**Glycine max LOC100813447, GST C-terminal domain-containing protein**

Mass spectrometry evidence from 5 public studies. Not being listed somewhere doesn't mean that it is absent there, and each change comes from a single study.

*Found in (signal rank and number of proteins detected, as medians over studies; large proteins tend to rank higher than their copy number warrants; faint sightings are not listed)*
- root  rank 1200 of 5500 (1 study)
- tofu  rank 650 of 1300 (1 study)
- leaf  rank 1300 of 4500 (2 studies, 1200 to 1400)
- radicle  rank 1200 of 3100 (1 study)